Title: LSM6 – LSM6 homolog, U6 small nuclear RNA and mRNA degradation associated, Sus scrofa

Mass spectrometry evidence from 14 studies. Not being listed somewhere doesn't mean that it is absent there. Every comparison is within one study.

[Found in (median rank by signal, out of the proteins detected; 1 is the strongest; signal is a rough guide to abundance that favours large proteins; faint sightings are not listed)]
pancreatic ductal organoids — rank 980 of 8300 (1 study)
lung — rank 1000 of 4600 (1 study)
peripheral blood mononuclear cells — rank 890 of 2800 (1 study)
pancreas — rank 1600 of 6500 (2 studies, 1500 to 1600)
cecum — rank 1200 of 3500 (1 study)
liver — rank 1600 of 5600 (1 study)
lung — rank 1000 of 2400 (1 study)
airway leukocytes — rank 1200 of 2400 (1 study)
longissimus dorsi muscle — rank 1900 of 5100 (1 study)
distal colon — rank 1600 of 3200 (1 study)
pituitary gland — rank 2300 of 6400 (1 study)
lung lower lobe — rank 1700 of 3200 (1 study)
stomach fundus — rank 1500 of 2400 (1 study)
jejunum — rank 1900 of 3500 (1 study)
kidney — rank 1900 of 3300 (1 study)
lung upper lobe — rank 1800 of 2900 (1 study)
cerebral cortex — rank 2600 of 4600 (1 study)
granulosa cells — rank 2800 of 4300 (1 study)
caudate nucleus — rank 3200 of 5100 (1 study)

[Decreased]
longissimus dorsi muscle of large-body Lijiang pigs; 6 months vs 0 months old, large-body Lijiang pigs: 1.6x (n=3)